== Immune mapped protein 2 N-terminal domain-containing protein (TGGT1_293470) in Toxoplasma gondii ==

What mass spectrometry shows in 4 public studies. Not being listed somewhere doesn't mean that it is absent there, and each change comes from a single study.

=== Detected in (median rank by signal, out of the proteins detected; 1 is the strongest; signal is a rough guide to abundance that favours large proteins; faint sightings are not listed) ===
• tachyzoites  #740 of 4400 (3 studies, 620 to 990)
• cultured cells  #800 of 2600 (1 study)

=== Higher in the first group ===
• Toxoplasma gondii GT1 tachyzoites purified from infected human foreskin fibroblast cultures | iron depletion (deferoxamine) vs control | 1.7× (n=3)